Title: Rattus norvegicus Cd74, H-2 class II histocompatibility antigen gamma chain

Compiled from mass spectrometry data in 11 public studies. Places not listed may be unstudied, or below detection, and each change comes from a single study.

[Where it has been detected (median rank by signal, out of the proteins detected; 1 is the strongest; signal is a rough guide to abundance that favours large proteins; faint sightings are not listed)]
  thymus  rank 510 of 3800 (1 study)
  spleen  rank 470 of 2600 (1 study)
  kidney  rank 2300 of 7600 (2 studies, 1700 to 3000)
  kidney tubules  rank 2400 of 5900 (1 study)
  lung  rank 2500 of 5100 (3 studies, 1600 to 2600)
  glomerulus  rank 2900 of 6200 (1 study)
  prostate  rank 2400 of 3900 (1 study)
  liver  rank 3700 of 5900 (2 studies, 3100 to 4300)

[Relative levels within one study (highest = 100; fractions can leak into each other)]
  spleen 100, lung 12, kidney 6, liver 4
  skeletal muscle 100, lung 83, kidney 33
  microvascular fragment spheroids 100

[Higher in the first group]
  hippocampus of young (1.5-month-old) male rats | NHE6 knockout vs wild type | 1.9× (n=7)
  hippocampus of 8.5-month-old male rats | NHE6 knockout vs wild type | 2.4× (n=7)

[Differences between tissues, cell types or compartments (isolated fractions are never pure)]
  Rattus norvegicus | lung vs kidney | 2.3× higher (n=4)
  Rattus norvegicus | leg muscle vs kidney | 3.1× higher (n=4)